Probable major facilitator superfamily (MFS) transporter (PA5370) in Pseudomonas aeruginosa

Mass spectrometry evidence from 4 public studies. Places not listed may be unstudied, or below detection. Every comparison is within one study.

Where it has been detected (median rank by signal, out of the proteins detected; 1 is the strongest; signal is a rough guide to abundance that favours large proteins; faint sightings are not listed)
  cultured cells	rank 2000 of 3400 (1 study)

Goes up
  Pseudomonas aeruginosa clinical isolate LESB58 grown in cation-adjusted Mueller-Hinton broth; carbenicillin (4 h) vs untreated 4 h control: 1.7x (n=4)
  Pseudomonas aeruginosa cultured in LB medium to early stationary phase; oxaborole-resistant mutant 5 vs wild type: quantified only in Mutant 5 (n=4)
  Pseudomonas aeruginosa cultured in LB medium to early stationary phase; oxaborole-resistant mutant 7 vs wild type: quantified only in Mutant 7 (n=4)
  Pseudomonas aeruginosa cultured in LB medium to early stationary phase; oxaborole-resistant mutant 10 vs wild type: quantified only in Mutant 10 (n=4)
  Pseudomonas aeruginosa cultured in LB medium to early stationary phase; oxaborole-resistant mutant 11 vs wild type: quantified only in Mutant 11 (n=4)

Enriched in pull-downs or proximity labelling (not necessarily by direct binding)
  streptavidin enrichments of D3 probe-labelled proteins from Pseudomonas aeruginosa PAO1 cells; 20 µM D3 probe enrichment vs DMSO: 5.7x (n=4)
  streptavidin enrichments of D3 probe-labelled proteins from Pseudomonas aeruginosa PAO1 cells; 50 µM D3 probe enrichment vs DMSO: 5.5x (n=4)
  streptavidin enrichments of D3 probe-labelled proteins from Pseudomonas aeruginosa PAO1 cells; 100 µM D3 probe enrichment vs DMSO: 6.1x (n=4)